**Bos taurus MAN2A1 (Alpha-mannosidase)**

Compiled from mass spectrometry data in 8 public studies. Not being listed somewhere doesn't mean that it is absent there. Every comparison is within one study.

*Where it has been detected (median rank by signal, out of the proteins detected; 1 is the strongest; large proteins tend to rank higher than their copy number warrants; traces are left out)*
* granulosa cells	no. 800 of 4100 (1 study)
* MDBK cells	no. 1100 of 3100 (1 study)
* testis	no. 1300 of 4400 (1 study)
* MDBK cells (Bos taurus with Caprine alphaherpesvirus 1)	no. 1200 of 3100 (1 study)
* cumulus cells	no. 1000 of 2100 (1 study)
* corpus luteum	no. 1200 of 1700 (1 study)
* peripheral blood lymphocytes	no. 1300 of 1900 (1 study)
* kidney	no. 2300 of 5200 (1 study)
* myoblasts	no. 2800 of 4800 (1 study)